Xpc – XPC complex subunit, DNA damage recognition and repair factor, Rattus norvegicus [D4A3D8]

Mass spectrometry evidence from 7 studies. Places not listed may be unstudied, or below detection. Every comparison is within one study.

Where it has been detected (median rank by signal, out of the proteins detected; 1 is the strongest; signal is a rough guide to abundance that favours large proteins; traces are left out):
• kidney tubules	#2400 of 5900 (1 study)
• INS-1E cells	#3600 of 10000 (1 study)
• neurointermediate lobe of pituitary	#3400 of 7300 (2 studies, 2600 to 4300)
• glomerulus	#3200 of 6200 (1 study)
• heart primordium	#3800 of 7200 (1 study)

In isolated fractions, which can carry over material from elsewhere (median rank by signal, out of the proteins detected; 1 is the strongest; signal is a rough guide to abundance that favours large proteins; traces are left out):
• INS-1E cells, membranes	#1800 of 9300 (1 study)
• INS-1E cells, nucleus	#2300 of 9300 (1 study)

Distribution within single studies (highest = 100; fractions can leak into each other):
• fractions of INS-1E cells: membranes 100, nucleus 84, whole 40, cytoplasm 11

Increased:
• 7-day myotubes vs undifferentiated myoblasts, in membrane-enriched fraction of rat L6 myoblast cell line differentiated into myotubes: 1.3x (n=3)

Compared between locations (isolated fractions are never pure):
• cytoplasm vs total lysate, in Rattus norvegicus INS-1E cells: 5.1x lower (n=3)
• membrane fraction vs total lysate, in Rattus norvegicus INS-1E cells: 2.1x higher (n=3)
• nucleus vs total lysate, in Rattus norvegicus INS-1E cells: 2x higher (n=3)

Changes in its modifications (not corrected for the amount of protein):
• S29 phosphorylation (D4A3D8): myocardial hypertrophy and fibrosis model vs control, in rat cardiac cells in an in vitro model of myocardial hypertrophy and fibrosis: 1.5x lower (n=3)